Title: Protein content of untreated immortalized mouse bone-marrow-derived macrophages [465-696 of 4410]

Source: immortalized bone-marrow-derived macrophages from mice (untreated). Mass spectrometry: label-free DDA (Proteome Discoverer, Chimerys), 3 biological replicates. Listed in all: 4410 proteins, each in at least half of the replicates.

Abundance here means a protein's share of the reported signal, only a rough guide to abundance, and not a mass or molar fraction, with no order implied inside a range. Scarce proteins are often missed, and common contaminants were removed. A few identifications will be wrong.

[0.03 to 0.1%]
Abce1 – ATP-binding cassette sub-family E member 1 [P61222]
Actn1 – Alpha-actinin-1 [Q7TPR4]
Adh5 – Alcohol dehydrogenase class-3 [P28474]
Adsl – Adenylosuccinate lyase [P54822]
Aldh18a1 – Delta-1-pyrroline-5-carboxylate synthase [Q9Z110]
Aldh3b1 – Aldehyde dehydrogenase family 3 member B1 [Q80VQ0]
Apex1 – DNA repair nuclease/redox regulator APEX1 [P28352]
Api5 – Apoptosis inhibitor 5 [O35841]
Arpc3 – Actin-related protein 2/3 complex subunit 3 [Q9JM76]
Ass1 – Argininosuccinate synthase [P16460]
Atp6v1c1 – V-type proton ATPase subunit C 1 [Q9Z1G3]
Atxn10 – Ataxin-10 [P28658]
Cacybp – Calcyclin-binding protein [Q9CXW3]
Caprin1 – Caprin-1 [Q60865]
Clic4 – Chloride intracellular channel protein 4 [Q9QYB1]
Clta – Clathrin light chain A [O08585]
Cluh – Clustered mitochondria protein homolog [Q5SW19]
Cnbp – CCHC-type zinc finger nucleic acid binding protein [P53996]
Copg1 – Coatomer subunit gamma-1 [Q9QZE5]
Cops4 – COP9 signalosome complex subunit 4 [O88544]
Cox5a – Cytochrome c oxidase subunit 5A, mitochondrial [P12787]
Cpt2 – Carnitine O-palmitoyltransferase 2, mitochondrial [P52825]
Ddx17 – Probable ATP-dependent RNA helicase DDX17 [Q501J6]
Ddx21 – Nucleolar RNA helicase 2 [Q9JIK5]
Ddx46 – Probable ATP-dependent RNA helicase DDX46 [Q569Z5]
Dld – Dihydrolipoyl dehydrogenase, mitochondrial [O08749]
Dnajb11 – DnaJ homolog subfamily B member 11 [Q99KV1]
Dnm2 – Dynamin-2 [P39054]
Dync1li1 – Cytoplasmic dynein 1 light intermediate chain 1 [Q8R1Q8]
Ehd1 – EH domain-containing protein 1 [Q9WVK4]
Eif1a – Eukaryotic translation initiation factor 1A [Q60872]
Eif2s2 – Eukaryotic translation initiation factor 2 subunit 2 [Q99L45]
Eif3f – Eukaryotic translation initiation factor 3 subunit F [Q9DCH4]
Eif3h – Eukaryotic translation initiation factor 3 subunit H [Q91WK2]
Eif3j2 – Eukaryotic translation initiation factor 3 subunit J-B [Q66JS6]
Eif4a3 – Eukaryotic initiation factor 4A-III [Q91VC3]
Eif4b – Eukaryotic translation initiation factor 4B [Q8BGD9]
Eif4g2 – Eukaryotic translation initiation factor 4 gamma 2 [Q62448]
Eif4h – Eukaryotic translation initiation factor 4H [Q9WUK2]
Eif5b – Eukaryotic translation initiation factor 5B [Q05D44]
Elavl1 – ELAV-like protein 1 [P70372]
Elmo1 – Engulfment and cell motility protein 1 [Q8BPU7]
Epb41l2 – Band 4.1-like protein 2 [O70318]
Erp29 – Endoplasmic reticulum resident protein 29 [P57759]
Fabp3 – Fatty acid-binding protein, heart [P11404]
Flnb – Filamin-B [Q80X90]
Fubp1 – Far upstream element-binding protein 1 [Q91WJ8]
Gfus – GDP-L-fucose synthase [P23591]
Glrx3 – Glutaredoxin-3 [Q9CQM9]
Gmps – GMP synthase [glutamine-hydrolyzing] [Q3THK7]
Gpnmb – Transmembrane glycoprotein NMB [Q99P91]
Grb2 – Growth factor receptor-bound protein 2 [Q60631]
Hnrnpd – Heterogeneous nuclear ribonucleoprotein D0 [Q60668]
Idh3a – Isocitrate dehydrogenase [NAD] subunit alpha, mitochondrial [Q9D6R2]
Ipo7 – Importin-7 [Q9EPL8]
Itpk1 – Inositol-tetrakisphosphate 1-kinase [Q8BYN3]
Itsn2 – Intersectin-2 [Q9Z0R6]
Lasp1 – LIM and SH3 domain protein 1 [Q61792]
Lta4h – Leukotriene A-4 hydrolase [P24527]
Mcm4 – DNA replication licensing factor MCM4 [P49717]
Mcm7 – DNA replication licensing factor MCM7 [Q61881]
Nolc1 – Nucleolar and coiled-body phosphoprotein 1 [E9Q5C9]
Nop58 – Nucleolar protein 58 [Q6DFW4]
Npepps – Puromycin-sensitive aminopeptidase [Q11011]
Nsf – Vesicle-fusing ATPase [P46460]
Numa1 – Nuclear mitotic apparatus protein 1 [E9Q7G0]
Oat – Ornithine aminotransferase, mitochondrial [P29758]
P4ha1 – Prolyl 4-hydroxylase subunit alpha-1 [Q60715]
Pcbp2 – Poly(rC)-binding protein 2 [Q61990]
Plaa – Phospholipase A-2-activating protein [P27612]
Plek – Pleckstrin [Q9JHK5]
Plin3 – Perilipin-3 [Q9DBG5]
Pls3 – Plastin-3 [Q99K51]
Ppid – Peptidyl-prolyl cis-trans isomerase D [Q9CR16]
Prdx5 – Peroxiredoxin-5, mitochondrial [P99029]
Prps1 – Ribose-phosphate pyrophosphokinase 1 [Q9D7G0]
Psmb2 – Proteasome subunit beta type-2 [Q9R1P3]
Psmb6 – Proteasome subunit beta type-6 [Q60692]
Psmd4 – 26S proteasome non-ATPase regulatory subunit 4 [O35226]
Psmd7 – 26S proteasome non-ATPase regulatory subunit 7 [P26516]
Psmd8 – 26S proteasome non-ATPase regulatory subunit 8 [Q9CX56]
Psme2 – Proteasome activator complex subunit 2 [P97372]
Qars1 – Glutamine--tRNA ligase [Q8BML9]
Rab1b – Ras-related protein Rab-1B [Q9D1G1]
Rab7a – Ras-related protein Rab-7a [P51150]
Rangap1 – Ran GTPase-activating protein 1 [P46061]
Rhoc – Rho-related GTP-binding protein RhoC [Q62159]
Rpl18a – Large ribosomal subunit protein eL20 [P62717]
Rpl30 – Large ribosomal subunit protein eL30 [P62889]
Rpl35a – Large ribosomal subunit protein eL33 [O55142]
Rps15a – Small ribosomal subunit protein uS8 [P62245]
Rps29 – Small ribosomal subunit protein uS14 [P62274]
Rrm1 – Ribonucleoside-diphosphate reductase large subunit [P07742]
Rtcb – RNA-splicing ligase RtcB homolog [Q99LF4]
Selenbp1 – Methanethiol oxidase [P17563]
Septin11 – Septin-11 [Q8C1B7]
Septin2 – Septin-2 [P42208]
Slc25a5 – ADP/ATP translocase 2 [P51881]
Snrnp70 – U1 small nuclear ribonucleoprotein 70 kDa [Q62376]
Snrpd1 – Small nuclear ribonucleoprotein Sm D1 [P62315]
Srm – Spermidine synthase [Q64674]
Srrt – Serrate RNA effector molecule homolog [Q99MR6]
Srsf2 – Serine/arginine-rich splicing factor 2 [Q62093]
Srsf3 – Serine/arginine-rich splicing factor 3 [P84104]
Stat1 – Signal transducer and activator of transcription 1 [P42225]
Tfrc – Transferrin receptor protein 1 [Q62351]
Tpt1 – Translationally-controlled tumor protein [P63028]
Tsn – Translin [Q62348]
Txndc5 – Thioredoxin domain-containing protein 5 [Q91W90]
Txnrd1 – Thioredoxin reductase 1, cytoplasmic [Q9JMH6]
Ube2l3 – Ubiquitin-conjugating enzyme E2 L3 [P68037]
Ubr4 – E3 ubiquitin-protein ligase UBR4 [A2AN08]
Umps – Uridine 5'-monophosphate synthase [P13439]
Xpnpep1 – Xaa-Pro aminopeptidase 1 [Q6P1B1]

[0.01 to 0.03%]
Acat1 – Acetyl-CoA acetyltransferase, mitochondrial [Q8QZT1]
Acy1 – Aminoacylase-1 [Q99JW2]
Aimp1 – Aminoacyl tRNA synthase complex-interacting multifunctional protein 1 [P31230]
Ak2 – Adenylate kinase 2, mitochondrial [Q9WTP6]
Arcn1 – Coatomer subunit delta [Q5XJY5]
Arhgap25 – Rho GTPase-activating protein 25 [Q8BYW1]
Arhgef7 – Rho guanine nucleotide exchange factor 7 [Q9ES28]
Arl8b – ADP-ribosylation factor-like protein 8B [Q9CQW2]
Asl – Argininosuccinate lyase [Q91YI0]
Atg7 – Ubiquitin-like modifier-activating enzyme ATG7 [Q9D906]
Atox1 – Copper transport protein ATOX1 [O08997]
Atp6v1g1 – V-type proton ATPase subunit G 1 [Q9CR51]
Atxn2l – Ataxin-2-like protein [Q7TQH0]
Bin1 – Myc box-dependent-interacting protein 1 [O08539]
Bsg – Basigin [P18572]
Cbl – E3 ubiquitin-protein ligase CBL [P22682]
Cdk1 – Cyclin-dependent kinase 1 [P11440]
Clint1 – Clathrin interactor 1 [Q99KN9]
Coro7 – Coronin-7 [Q9D2V7]
Ctnnd1 – Catenin delta-1 [P30999]
Cyfip1 – Cytoplasmic FMR1-interacting protein 1 [Q7TMB8]
Cyrib – CYFIP-related Rac1 interactor B [Q921M7]
Dctn2 – Dynactin subunit 2 [Q99KJ8]
Dkc1 – H/ACA ribonucleoprotein complex subunit DKC1 [Q9ESX5]
Dnaja1 – DnaJ homolog subfamily A member 1 [P63037]
Dnm1l – Dynamin-1-like protein [Q8K1M6]
Dnmt3a – DNA (cytosine-5)-methyltransferase 3A [O88508]
Dock8 – Dedicator of cytokinesis protein 8 [Q8C147]
Dpp3 – Dipeptidyl peptidase 3 [Q99KK7]
Eef1akmt1 – EEF1A lysine methyltransferase 1 [Q9CY45]
Eif2a – Eukaryotic translation initiation factor 2A [Q8BJW6]
Eif3g – Eukaryotic translation initiation factor 3 subunit G [Q9Z1D1]
Eif4e – Eukaryotic translation initiation factor 4E [P63073]
Eif6 – Eukaryotic translation initiation factor 6 [O55135]
Etfa – Electron transfer flavoprotein subunit alpha, mitochondrial [Q99LC5]
FAM120A – Constitutive coactivator of PPAR-gamma-like protein 1 [Q6A0A9]
Farsa – Phenylalanine--tRNA ligase alpha subunit [Q8C0C7]
Fen1 – Flap endonuclease 1 [P39749]
Fkbp3 – Peptidyl-prolyl cis-trans isomerase FKBP3 [Q62446]
Fyb1 – FYN-binding protein 1 [O35601]
Glod4 – Glyoxalase domain-containing protein 4 [Q9CPV4]
Gmip – GEM-interacting protein [Q6PGG2]
Gnpda1 – Glucosamine-6-phosphate deaminase 1 [O88958]
Grpel1 – GrpE protein homolog 1, mitochondrial [Q99LP6]
Gsto1 – Glutathione S-transferase omega-1 [O09131]
H2az1 – Histone H2A.Z [P0C0S6]
Hexb – Beta-hexosaminidase subunit beta [P20060]
Hint1 – Adenosine 5'-monophosphoramidase HINT1 [P70349]
Hnrnpa0 – Heterogeneous nuclear ribonucleoprotein A0 [Q9CX86]
Hsd17b4 – Peroxisomal multifunctional enzyme type 2 [P51660]
Huwe1 – E3 ubiquitin-protein ligase HUWE1 [Q7TMY8]
Ide – Insulin-degrading enzyme [Q9JHR7]
Inpp5d – Phosphatidylinositol 3,4,5-trisphosphate 5-phosphatase 1 [Q9ES52]
Ipo9 – Importin-9 [Q91YE6]
Itgb2 – Integrin beta-2 [P11835]
Jpt2 – Jupiter microtubule associated homolog 2 [Q6PGH2]
Manf – Mesencephalic astrocyte-derived neurotrophic factor [Q9CXI5]
Mapk3 – Mitogen-activated protein kinase 3 [Q63844]
Mars1 – Methionine--tRNA ligase, cytoplasmic [Q68FL6]
Mcm2 – DNA replication licensing factor MCM2 [P97310]
Mcm3 – DNA replication licensing factor MCM3 [P25206]
Mrc1 – Macrophage mannose receptor 1 [Q61830]
Mrpl19 – Large ribosomal subunit protein bL19m [Q9D338]
Naa15 – N-alpha-acetyltransferase 15, NatA auxiliary subunit [Q80UM3]
Ncapd2 – Condensin complex subunit 1 [Q8K2Z4]
Nckap1l – Nck-associated protein 1-like [Q8K1X4]
Ndrg1 – Protein NDRG1 [Q62433]
Niban2 – Protein Niban 2 [Q8R1F1]
Ola1 – Obg-like ATPase 1 [Q9CZ30]
Otub1 – Ubiquitin thioesterase OTUB1 [Q7TQI3]
Pafah1b1 – Platelet-activating factor acetylhydrolase IB subunit beta [P63005]
Pck2 – Phosphoenolpyruvate carboxykinase [GTP], mitochondrial [Q8BH04]
Pdxk – Pyridoxal kinase [Q8K183]
Pgls – 6-phosphogluconolactonase [Q9CQ60]
Picalm – Phosphatidylinositol-binding clathrin assembly protein [Q7M6Y3]
Pitrm1 – Presequence protease, mitochondrial [Q8K411]
Plod1 – Procollagen-lysine,2-oxoglutarate 5-dioxygenase 1 [Q9R0E2]
Ppa1 – Inorganic pyrophosphatase [Q9D819]
Ppp2r2a – Serine/threonine-protein phosphatase 2A 55 kDa regulatory subunit B alpha isoform [Q6P1F6]
Prdx3 – Thioredoxin-dependent peroxide reductase, mitochondrial [P20108]
Prdx4 – Peroxiredoxin-4 [O08807]
Prkar1a – cAMP-dependent protein kinase type I-alpha regulatory subunit [Q9DBC7]
Psmb5 – Proteasome subunit beta type-5 [O55234]
Psmd12 – 26S proteasome non-ATPase regulatory subunit 12 [Q9D8W5]
Psme3 – Proteasome activator complex subunit 3 [P61290]
Puf60 – Poly(U)-binding-splicing factor PUF60 [Q3UEB3]
Pygb – Glycogen phosphorylase, brain form [Q8CI94]
Rab11b – Ras-related protein Rab-11B [P46638]
Rap1b – Ras-related protein Rap-1b [Q99JI6]
Rbm25 – RNA-binding protein 25 [B2RY56]
Rdx – Radixin [P26043]
Rpl24 – Large ribosomal subunit protein eL24 [Q8BP67]
Rps24 – Small ribosomal subunit protein eS24 [P62849]
Rps27l – Small ribosomal subunit protein eS27-like [Q6ZWY3]
Rps6ka3 – Ribosomal protein S6 kinase alpha-3 [P18654]
Sec22b – Vesicle-trafficking protein SEC22b [O08547]
Sh3gl1 – Endophilin-A2 [Q62419]
Smc3 – Structural maintenance of chromosomes protein 3 [Q9CW03]
Snrpa – U1 small nuclear ribonucleoprotein A [Q62189]
Snrpa1 – U2 small nuclear ribonucleoprotein A' [P57784]
Snrpd2 – Small nuclear ribonucleoprotein Sm D2 [P62317]
Spr – Sepiapterin reductase [Q64105]
Sptan1 – Spectrin alpha chain, non-erythrocytic 1 [P16546]
Sptbn1 – Spectrin beta chain, non-erythrocytic 1 [Q62261]
Ssrp1 – FACT complex subunit SSRP1 [Q08943]
Thrap3 – Thyroid hormone receptor-associated protein 3 [Q569Z6]
Ttll12 – Tubulin--tyrosine ligase-like protein 12 [Q3UDE2]
Ubap2l – Ubiquitin-associated protein 2-like [Q80X50]
Ube2k – Ubiquitin-conjugating enzyme E2 K [P61087]
Ube2v1 – Ubiquitin-conjugating enzyme E2 variant 1 [Q9CZY3]
Uggt1 – UDP-glucose:glycoprotein glucosyltransferase 1 [Q6P5E4]
Ugp2 – UTP--glucose-1-phosphate uridylyltransferase [Q91ZJ5]
Usp9x – Ubiquitin carboxyl-terminal hydrolase 9X [P70398]
Vasp – Vasodilator-stimulated phosphoprotein [P70460]
Vav1 – Proto-oncogene vav [P27870]
Vps26a – Vacuolar protein sorting-associated protein 26A [P40336]
Wars1 – Tryptophan--tRNA ligase, cytoplasmic [P32921]
Wnk1 – Serine/threonine-protein kinase WNK1 [P83741]